== TOLLIP – Toll interacting protein, Chlorocebus sabaeus ==

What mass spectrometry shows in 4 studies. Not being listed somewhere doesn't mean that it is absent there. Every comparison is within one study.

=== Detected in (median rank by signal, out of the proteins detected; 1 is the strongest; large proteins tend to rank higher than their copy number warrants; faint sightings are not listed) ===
Vero E6 cells (Chlorocebus sabaeus with Severe acute respiratory syndrome coronavirus 2) | #1500 of 4400 (3 studies, 1500 to 2900)
Vero E6 cells | #1900 of 6100 (1 study)
COS-7 cells | #2600 of 7900 (1 study)